## Danio rerio CRAT, Carnitine O-acetyltransferase b

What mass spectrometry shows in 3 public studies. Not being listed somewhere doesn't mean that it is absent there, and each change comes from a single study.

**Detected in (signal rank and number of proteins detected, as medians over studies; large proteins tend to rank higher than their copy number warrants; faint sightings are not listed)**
* ventricle — no. 270 of 5000 (1 study)
* atrium — no. 310 of 5300 (1 study)
* larva — no. 3000 of 6000 (1 study)
* embryo — no. 3700 of 7700 (1 study)